**APOC3 (Apolipoprotein C-III), Gallus gallus**

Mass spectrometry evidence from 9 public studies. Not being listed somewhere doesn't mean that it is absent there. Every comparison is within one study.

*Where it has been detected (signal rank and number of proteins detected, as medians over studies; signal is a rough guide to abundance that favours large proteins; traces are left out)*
- blood plasma [no. 18 of 410 (2 studies, 9 to 26)]
- liver [no. 160 of 3300 (2 studies, 100 to 220)]
- skeletal muscle [no. 110 of 1000 (1 study)]
- brain [no. 2100 of 6300 (1 study)]
- midbrain [no. 3900 of 5800 (1 study)]
- DT40 cells [no. 4200 of 6100 (1 study)]

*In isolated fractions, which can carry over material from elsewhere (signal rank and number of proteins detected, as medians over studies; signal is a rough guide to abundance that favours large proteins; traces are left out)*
- egg yolk, extracellular vesicles [no. 52 of 490 (1 study)]

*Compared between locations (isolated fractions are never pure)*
- migrasomes (collagen) vs cell body — Gallus gallus embryo cells — 3.3× higher (n=3)